## Mus musculus Limk1 – LIM domain kinase 1

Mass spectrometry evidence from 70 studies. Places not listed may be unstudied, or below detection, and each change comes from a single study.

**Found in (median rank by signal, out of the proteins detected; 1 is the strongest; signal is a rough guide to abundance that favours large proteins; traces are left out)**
midbrain; #1700 of 5100 (1 study)
mast cells; #2000 of 6600 (1 study)
oocytes; #1500 of 3600 (2 studies, 650 to 2400)
thalamus; #2500 of 8800 (1 study)
cortex; #2300 of 6700 (1 study)
spinal cord; #1700 of 3400 (4 studies, 1300 to 2100)
striatum; #3000 of 6500 (3 studies, 2900 to 4400)
brain; #3500 of 6900 (13 studies, middle half 2600 to 4300)
cortical neurons (Mus musculus with West Nile virus); #3000 of 4800 (1 study)
dorsal root ganglion; #4200 of 8800 (2 studies, 4100 to 4400)
hypothalamus; #3700 of 6700 (4 studies, 3400 to 4600)
peritoneal macrophages; #3800 of 6800 (1 study)
sciatic nerve; #4000 of 7000 (3 studies, 3500 to 4100)
primary neurons; #4600 of 9200 (1 study)
visceral adipose tissue; #4600 of 8700 (1 study)
cerebellum; #4100 of 6600 (3 studies, 3800 to 4400)
hippocampus; #4300 of 7300 (7 studies, 2500 to 5000)
subcutaneous adipose tissue; #4800 of 8700 (1 study)
AML cells; #3800 of 5600 (1 study)
microglia; #4300 of 7000 (5 studies, 3500 to 6100)
cerebral cortex; #4400 of 7000 (4 studies, 4100 to 4900)
cortical neurons; #4400 of 6700 (2 studies, 3200 to 5600)
spinal cord macrophages; #4900 of 8400 (1 study)
blood progenitor cells; #5000 of 8300 (1 study)
hippocampal neurons; #4700 of 7300 (2 studies, 4600 to 4800)
testis; #5600 of 9600 (2 studies, 5500 to 5600)
MIN6 cells; #5200 of 8300 (1 study)
lung; #5600 of 9100 (2 studies, 5400 to 5700)
brown adipose tissue; #5200 of 7900 (1 study)
glomeruli; #5900 of 9700 (1 study)
liver; #6800 of 11000 (1 study)
kidney; #7000 of 11000 (1 study)

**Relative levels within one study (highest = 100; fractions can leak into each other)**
brain 100, liver 48, kidney 45
dorsal spinal cord 100, sciatic nerve 45, dorsal root ganglion 37
tectum 100, striatum 74, hippocampus 46, olfactory bulb 44, down to cerebellum 40

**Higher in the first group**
brain of C57BL/6J mice; 4 weeks vs 1 week of age: 1.5-fold (n=9)
medium conditioned for 24 h by gonadal white adipose tissue adipocytes from high-fat-diet-fed mice; medium from Atg7 knockout adipocytes vs medium from wild type adipocytes, both on high-fat diet: 2.2-fold (n=4)
liver of mice; CDAHFD vs regular chow: quantified only in CDAHFD (n=6)
in vitro polarised CD4+ T cells from spleen and lymph nodes of mice; HDAC1 knockout vs wild type, under classical Th2 polarisation: 1.5-fold (n=4)

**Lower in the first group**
oocyte-like cells (mini-oocytes) induced in culture from mouse embryonic stem cells vs fully grown oocytes collected from ovaries of mice; 4F mini-oocytes (day 21) vs in vivo fully grown oocytes: 3-fold (n=3)
oocyte-like cells (mini-oocytes) induced in culture from mouse embryonic stem cells vs fully grown oocytes collected from ovaries of mice; 8F mini-oocytes (day 21) vs in vivo fully grown oocytes: 2.1-fold (n=3)

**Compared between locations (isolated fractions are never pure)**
Mus musculus; dorsal spinal cord vs dorsal root ganglia: 2.7-fold higher (n=6)
Mus musculus; kidney vs brain: 2.3-fold lower (n=2)
Mus musculus; liver vs brain: 2.1-fold lower (n=2)

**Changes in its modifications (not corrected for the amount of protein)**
S271 phosphorylation (P53668): 3T3-L1 adipocytes differentiated in culture from fibroblasts; BCNU and auranofin (2 h) vs untreated, both stimulated with insulin: 2.2-fold higher (n=4)
S271 phosphorylation (P53668): brain (anterior left hemisphere) of mice; P301S (PS19) tauopathy model vs wild type: 2-fold higher (n=4)
S275 phosphorylation (P53668): brain (anterior left hemisphere) of mice; P301S (PS19) tauopathy model vs wild type: 2-fold higher (n=4)
S298 phosphorylation (P53668): mouse 3T3-L1 adipocytes differentiated in culture; insulin (100 nM, 10 min) vs no insulin, in dexamethasone-treated cells: 5.3-fold lower (n=4)
S298 phosphorylation (P53668): mouse NIH3T3 cell clones stably expressing human Erk1; day 3 vs day 1 after plating, Erk1 R84S: 2.4-fold higher (n=3)